Isocitrate dehydrogenase (IDH3A) in Cavia porcellus

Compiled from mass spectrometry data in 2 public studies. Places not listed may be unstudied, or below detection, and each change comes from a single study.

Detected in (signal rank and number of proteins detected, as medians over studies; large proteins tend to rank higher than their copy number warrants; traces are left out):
- retina; no. 230 of 6600 (1 study)
- sclera; no. 390 of 6100 (1 study)
- cochlea; no. 200 of 1300 (1 study)
- choroid; no. 590 of 6700 (1 study)